# NHERF1 (Na(+)/H(+) exchange regulatory cofactor NHE-RF1) in Homo sapiens (entries 1 to 261 of 1306)

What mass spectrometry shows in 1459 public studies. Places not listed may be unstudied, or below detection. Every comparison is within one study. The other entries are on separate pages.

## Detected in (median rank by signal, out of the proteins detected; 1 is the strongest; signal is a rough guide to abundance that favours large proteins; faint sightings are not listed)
• kidney tubules — #33 of 5000 (1 study)
• MCF7-TR cells — #33 of 1300 (1 study)
• motor cortex — #67 of 3000 (1 study)
• MCF7 and T47D cells — #110 of 7400 (1 study)
• 3D intestinal model — #51 of 1100 (1 study)
• intestine — #79 of 2400 (2 studies, 65 to 93)
• OPM-2 cells — #150 of 8100 (1 study)
• choroid plexus organoids — #130 of 6300 (1 study)
• iPSC-derived retinal pigment epithelium — #150 of 7600 (1 study)
• intestinal organoid monolayers (Homo sapiens with microbial community) — #140 of 6300 (1 study)
• nasal epithelium ALI culture — #120 of 4300 (1 study)
• 3D intestinal model (Homo sapiens with Entamoeba histolytica) — #67 of 1200 (1 study)
• Huh7 cells (Homo sapiens with SARS coronavirus) — #160 of 6500 (1 study)
• T47D cells — #130 of 4300 (8 studies, middle half 100 to 150)
• HSB-2 cells — #130 of 3300 (1 study)
• A-498 cells — #160 of 5300 (2 studies, 140 to 190)
• hepatic progenitor cells — #130 of 3400 (1 study)
• HCC1937 cells — #150 of 4100 (1 study)
• induced hepatocytes — #180 of 5900 (1 study)
• retinal pigment epithelium — #200 of 7100 (1 study)
• nasal epithelium ALI culture (Homo sapiens with Severe acute respiratory syndrome coronavirus 2) — #160 of 4300 (1 study)
• kidney — #130 of 2700 (10 studies, middle half 100 to 170)
• small intestine epithelium — #74 of 890 (1 study)
• VL-17A cells — #200 of 6100 (1 study)
• tubulointerstitium — #95 of 1300 (1 study)
• ileal surface epithelium — #93 of 1100 (1 study)
• U1 cells (Homo sapiens with Human immunodeficiency virus 1) — #230 of 6400 (1 study)
• kidney tubulointerstitium — #240 of 6800 (1 study)
• jejunal mucosa — #240 of 6400 (1 study)
• ileum — #180 of 3500 (1 study)
• MCF7 cells — #190 of 4200 (37 studies, middle half 110 to 280)
• differentiated neurons — #170 of 3200 (1 study)
• MM.1S cells — #230 of 5600 (8 studies, middle half 130 to 380)
• CD3+ T cells — #170 of 3100 (1 study)
• OCI cells — #170 of 2900 (1 study)
• regulatory T cells — #180 of 3100 (1 study)
• hESC-derived organoids — #300 of 7200 (1 study)
• conventional CD4+ T cells — #190 of 3000 (1 study)
• ALL-SIL cells — #200 of 3300 (1 study)
• kidney cortex — #200 of 3100 (3 studies, 74 to 280)
• Caco-2 cells (Homo sapiens with Severe acute respiratory syndrome coronavirus 2) — #260 of 5100 (4 studies, 220 to 300)
• umbilical cord blood — #170 of 2200 (1 study)
• bronchoalveolar lavage fluid (Homo sapiens with Severe acute respiratory syndrome coronavirus 2) — #100 of 720 (1 study)
• breast milk — #62 of 270 (2 studies, 53 to 72)
• CA1 region of hippocampus — #280 of 5300 (1 study)
• Huh7 cells (Homo sapiens with MERS coronavirus) — #320 of 6900 (1 study)
• LNCaP AI cells — #320 of 6700 (1 study)
• LP-1 cells — #350 of 8100 (1 study)
• uterine fluid — #190 of 2400 (1 study)
• jejunal enterocytes — #320 of 6200 (1 study)
• memory T cells — #300 of 5500 (1 study)
• UMRC-2 cells — #200 of 2400 (1 study)
• HepAD38 cells — #270 of 4400 (1 study)
• PEER cells — #240 of 3400 (1 study)
• entorhinal cortex — #290 of 4800 (1 study)
• terminal ileum — #160 of 1500 (1 study)
• hepatocyte-like cells — #240 of 3300 (1 study)
• LOUCY cells — #260 of 3600 (1 study)
• Caco-2 cells — #290 of 4500 (7 studies, 160 to 640)
• hippocampus — #280 of 4100 (4 studies, 220 to 560)
• renal proximal tubular epithelial cells — #380 of 7500 (1 study)
• naive T cells — #330 of 5400 (1 study)
• BeWo b30 cells — #280 of 4000 (1 study)
• renal proximal tubular epithelial cells (Homo sapiens with BK polyomavirus) — #390 of 7500 (1 study)
• neutrophils — #240 of 2900 (5 studies, 230 to 490)
• SK-BR-3 cells — #340 of 5600 (3 studies, 92 to 760)
• buccal epithelial cells — #96 of 440 (1 study)
• platelets — #250 of 3100 (7 studies, 200 to 690)
• skin-derived mast cells — #290 of 4100 (1 study)
• mammary xenograft tumor (Homo sapiens with Mus musculus) — #420 of 8100 (1 study)
• CD4+CCR6+ T cells — #330 of 5000 (1 study)
• C3A cells — #270 of 3400 (1 study)
• activated CD4+ T cells — #280 of 3400 (1 study)
• CD8+ CAR-T cells — #380 of 6400 (1 study)
• kidney organoids — #300 of 3800 (2 studies, 190 to 400)
• CD34+ hematopoietic stem/progenitor cells — #400 of 7000 (1 study)
• CCRF-CEM cells — #300 of 3600 (1 study)
• pancreatic duct-like organoids — #330 of 4200 (1 study)
• KG-1a cells — #390 of 6000 (1 study)
• KG-1 cells — #390 of 6000 (1 study)
• colon cancer cells — #400 of 6100 (1 study)
• CD4+ T cells — #360 of 5200 (4 studies, 250 to 1500)
• lymphoma cell lines — #490 of 9100 (1 study)
• U937 cells — #380 of 5400 (6 studies, 290 to 450)
• perirhinal cortex — #360 of 4900 (1 study)
• LS180 cells — #550 of 11000 (1 study)
• glomeruli — #150 of 790 (5 studies, 43 to 300)
• HaCaT cells (Homo sapiens with Human alphaherpesvirus 1) — #400 of 5800 (1 study)
• peripheral blood mononuclear cells — #410 of 5900 (5 studies, 260 to 1300)
• duodenum — #190 of 1300 (2 studies, 170 to 220)
• glomerulus — #210 of 1400 (5 studies, 130 to 250)
• BT-474 cells — #420 of 5800 (4 studies, 95 to 770)
• CD8+ T cell clones — #290 of 2800 (1 study)
• P12-ICHIKAWA cells — #320 of 3300 (1 study)
• HT-29 cells — #470 of 7100 (6 studies, 200 to 1300)
• Kasumi-1 cells — #370 of 4500 (3 studies, 320 to 510)
• thymus — #310 of 3100 (1 study)
• tear fluid and conjunctival cells — #180 of 1100 (1 study)
• HepG2 cells — #440 of 6200 (19 studies, middle half 340 to 780)
• ARPE-19 cells — #460 of 6600 (2 studies, 400 to 520)
• gingival crevicular fluid (Homo sapiens with microbial community) — #280 of 2500 (1 study)
• KARPAS-45 cells — #330 of 3400 (1 study)
• KMS-34 cells — #390 of 4700 (1 study)
• pancreatic neuroendocrine neoplasm — #480 of 7000 (1 study)
• neuroepithelial stem cells — #330 of 3200 (1 study)
• CD8+ T cells — #280 of 2400 (4 studies, 140 to 840)
• stem cell-derived islets — #400 of 4700 (1 study)
• adipose tissue mast cells — #320 of 3000 (1 study)
• SNU-387 cells — #460 of 6300 (2 studies, 250 to 680)
• CD4+ CAR-T cells — #420 of 5100 (1 study)
• spleen — #340 of 3200 (1 study)
• nasal secretions — #220 of 1400 (1 study)
• esophagus — #350 of 3400 (5 studies, 110 to 940)
• HEL cells — #440 of 5500 (1 study)
• stem cell-derived cerebral organoids — #450 of 5600 (1 study)
• T-ALL cells — #420 of 4800 (2 studies, 310 to 530)
• MDA-MB-468 cells — #460 of 5600 (5 studies, 210 to 830)
• NB4 cells — #430 of 4900 (2 studies, 340 to 520)
• HPB-ALL cells — #350 of 3200 (1 study)
• breast tumor — #360 of 3200 (9 studies, middle half 280 to 590)
• OVCAR-3 cells — #540 of 7300 (3 studies, 510 to 1200)
• oral squamous cell carcinoma tissue — #260 of 1700 (1 study)
• skin mast cells — #340 of 2900 (1 study)
• gingival crevicular fluid — #190 of 880 (1 study)
• esophageal epithelium — #320 of 2500 (1 study)
• premotor cortex — #390 of 3700 (1 study)
• monocytes — #350 of 2900 (4 studies, 310 to 1200)
• germinal vesicle oocytes — #510 of 6000 (1 study)
• PL-21 cells — #500 of 5700 (1 study)
• enteroids — #530 of 6300 (1 study)
• ocular surface — #260 of 1600 (1 study)
• trophectoderm-like cells — #620 of 8600 (1 study)
• T cells — #410 of 3700 (7 studies, 130 to 1100)
• honeycomb cyst airway — #400 of 3500 (1 study)
• NT2 cells — #530 of 6100 (2 studies, 450 to 620)
• neural retina — #200 of 810 (1 study)
• intrahepatic cholangiocarcinoma cell lines — #360 of 2700 (1 study)
• MV4-11 cells — #550 of 6300 (6 studies, 280 to 1100)
• H226 cells — #390 of 3100 (1 study)
• Huh-7 Lunet cells — #360 of 2700 (1 study)
• AMO-1 cells — #440 of 3900 (2 studies, 280 to 600)
• embryonic stem cells — #590 of 7100 (6 studies, 290 to 1000)
• HCT-15 cells — #540 of 5900 (2 studies, 110 to 970)
• bronchial epithelial cells (Homo sapiens with Severe acute respiratory syndrome-related coronavirus) — #520 of 5400 (1 study)
• tumor — #560 of 6200 (1 study)
• OCI-AML5 cells — #540 of 5900 (1 study)
• SKM-1 cells — #560 of 6000 (1 study)
• 1411H cells — #330 of 2100 (1 study)
• colon goblet cells — #590 of 6800 (1 study)
• peripheral blood leukocytes — #460 of 4100 (1 study)
• Huh7 cells — #580 of 6500 (14 studies, middle half 300 to 760)
• NUGC cells — #340 of 2200 (1 study)
• MOLT-16 cells — #420 of 3400 (1 study)
• SET-2 cells — #560 of 5900 (1 study)
• bronchial epithelial cells (Homo sapiens with Severe acute respiratory syndrome coronavirus 2) — #540 of 5400 (1 study)
• RCC4 cells — #590 of 6300 (1 study)
• NCI-H929 cells — #680 of 8500 (1 study)
• LS1034 cells — #660 of 7900 (1 study)
• OE19 cells — #420 of 3200 (1 study)
• HMy2.C1R cells — #660 of 7700 (1 study)
• bronchial epithelial cells — #460 of 3700 (3 studies, 420 to 600)
• oocytes — #330 of 1900 (1 study)
• LPS141 cells — #620 of 6600 (1 study)
• EOL-1 cells — #580 of 5900 (1 study)
• induced regulatory T cells — #450 of 3500 (1 study)
• substantia nigra — #530 of 4800 (3 studies, 290 to 670)
• tear fluid — #370 of 2400 (7 studies, 150 to 680)
• pancreatic cancer cell lines — #460 of 3500 (1 study)
• intestinal epithelial cell monolayers — #570 of 5500 (1 study)
• Mono-Mac-6 cells — #600 of 6000 (1 study)
• LX-2 cells — #660 of 7300 (2 studies, 600 to 720)
• ME-1 cells — #580 of 5800 (1 study)
• dorsolateral prefrontal cortex — #410 of 2800 (1 study)
• medulla oblongata — #420 of 2900 (1 study)
• T2 cells — #530 of 4700 (1 study)
• amniotic fluid — #320 of 1700 (2 studies, 250 to 400)
• Jurkat cells — #580 of 5600 (19 studies, middle half 470 to 680)
• induced pluripotent stem cells — #660 of 7000 (20 studies, middle half 530 to 830)
• SNU-C5 cells (Homo sapiens with Escherichia coli) — #760 of 9100 (1 study)
• MM6 cells — #620 of 5900 (1 study)
• SNU-C5 cells — #720 of 8000 (1 study)
• inner foreskin — #190 of 580 (1 study)
• PEO1 cells — #640 of 6300 (1 study)
• Huh1 cells — #620 of 5900 (2 studies, 300 to 940)
• blood platelets — #410 of 2600 (4 studies, 320 to 870)
• PLB-985 cells — #630 of 5900 (1 study)
• Hep3B2.1-7 cells — #670 of 6600 (1 study)
• JJN-3 cells — #760 of 8400 (1 study)
• 2-cell embryo — #650 of 6100 (1 study)
• intestinal organoids — #290 of 1200 (2 studies, 86 to 490)
• blastocyst — #640 of 5800 (1 study)
• Calu-3 cells (Homo sapiens with Severe acute respiratory syndrome coronavirus 2) — #730 of 7400 (4 studies, 600 to 800)
• cerebral cortex — #630 of 5500 (5 studies, 480 to 1100)
• UT-7 cells — #660 of 5900 (1 study)
• white matter — #440 of 2600 (5 studies, 170 to 1100)
• leukemic stem/progenitor cells — #770 of 7800 (1 study)
• Huh7 cells (Homo sapiens with Severe acute respiratory syndrome coronavirus 2) — #670 of 5900 (2 studies, 650 to 700)
• LM2 cells — #760 of 7400 (1 study)
• jejunal enteroids — #720 of 6700 (1 study)
• KURAMOCHI cells — #640 of 5100 (1 study)
• cerebellar cortex — #350 of 1500 (1 study)
• glioblastoma tumor — #510 of 3100 (1 study)
• Calu-3 cells — #780 of 7400 (2 studies, 550 to 1000)
• small airway — #460 of 2600 (1 study)
• MOLT-4 cells — #680 of 5600 (2 studies, 650 to 710)
• blood neutrophils — #540 of 3500 (10 studies, middle half 320 to 1100)
• gastric cancer cell lines — #790 of 7500 (1 study)
• bronchoalveolar lavage fluid — #390 of 1800 (5 studies, 110 to 600)
• gingiva — #350 of 1400 (1 study)
• cancer cell lines — #770 of 6900 (2 studies, 220 to 1300)
• HEL92.1.7 cells — #700 of 5800 (1 study)
• mammary epithelial and breast cancer cell lines — #610 of 4300 (1 study)
• AML blasts — #710 of 5800 (2 studies, 590 to 830)
• brain — #640 of 4700 (5 studies, 160 to 1100)
• outer foreskin — #230 of 600 (1 study)
• hTERT RPE-1 cells — #790 of 7100 (3 studies, 460 to 1100)
• HepaRG cells — #440 of 2200 (3 studies, 420 to 580)
• HaCaT cells — #530 of 3200 (8 studies, middle half 420 to 660)
• primary hepatocytes — #660 of 4900 (3 studies, 570 to 800)
• iris — #500 of 2800 (1 study)
• skin organoid epidermis — #800 of 7100 (1 study)
• SW480 cells — #780 of 6700 (8 studies, middle half 580 to 1100)
• oral squamous cell carcinoma — #640 of 4600 (1 study)
• MEG-01 cells — #820 of 7300 (2 studies, 440 to 1200)
• mobilized peripheral blood CD34+ cells — #870 of 8300 (1 study)
• luminal progenitor cells — #740 of 5800 (1 study)
• iPSC-derived astrocytes — #760 of 6100 (2 studies, 400 to 1100)
• giant cell tumor of bone cells — #820 of 7000 (1 study)
• iPS cells — #570 of 3400 (5 studies, 270 to 700)
• PSN1 cells — #940 of 8900 (1 study)
• SIG-M5 cells — #760 of 5800 (1 study)
• exocrine pancreas — #760 of 5800 (2 studies, 720 to 800)
• lentoid bodies — #930 of 8700 (1 study)
• BEAS-2B cells — #510 of 2500 (3 studies, 430 to 1100)
• hCMEC/D3 cells — #750 of 5500 (2 studies, 610 to 890)
• H1975 cells — #560 of 3000 (1 study)
• JeKo-1 cells — #750 of 5500 (1 study)
• MDA-MB-415 cells — #640 of 4000 (1 study)
• OCI-AML3 cells — #670 of 4300 (3 studies, 350 to 1100)
• Purkinje cells — #600 of 3400 (1 study)
• B-ALL cells — #440 of 1800 (1 study)
• ACHN cells — #610 of 3400 (1 study)
• B cells — #560 of 2900 (3 studies, 520 to 760)
• AsPC-1 cells — #670 of 4000 (3 studies, 580 to 720)
• HCT116 cells — #730 of 4700 (32 studies, middle half 540 to 930)
• metastatic pancreatic ductal adenocarcinoma tumor — #890 of 7000 (1 study)
• pericytes (Homo sapiens with Severe acute respiratory syndrome coronavirus 2) — #860 of 6500 (1 study)
• HUVEC-CS cells — #820 of 5900 (1 study)
• EGI-1 cells — #820 of 5800 (1 study)
• head and neck squamous cell carcinoma tumor — #1000 of 9200 (1 study)
• ERα-CALUX cells — #740 of 4700 (1 study)
• parietal cortex — #660 of 3700 (1 study)
• BxPC-3 cells — #630 of 3300 (3 studies, 540 to 630)
• U251 cells — #810 of 5400 (3 studies, 310 to 1800)
• cerebellum — #670 of 3700 (5 studies, 400 to 980)
• peripheral blood AML blasts — #830 of 5500 (1 study)
• air-liquid interface bronchial epithelial cultures (Homo sapiens with Rhinovirus C) — #490 of 1900 (1 study)
• H9 embryonic stem cells — #750 of 4600 (1 study)
• Ramos cells — #750 of 4500 (5 studies, 550 to 1300)
• HPAF-II cells — #580 of 2700 (3 studies, 470 to 960)
• OCI-AML2 cells — #810 of 5200 (2 studies, 560 to 1100)